# NCU07956 (Pre-rRNA-processing protein PNO1), Neurospora crassa [Q7S929]

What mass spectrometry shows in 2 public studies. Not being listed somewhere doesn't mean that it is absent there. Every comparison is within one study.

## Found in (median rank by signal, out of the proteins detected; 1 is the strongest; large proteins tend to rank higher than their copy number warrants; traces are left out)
cultured cells	#1700 of 2800 (1 study)
conidia	#2300 of 3600 (1 study)
mycelium	#2500 of 3600 (1 study)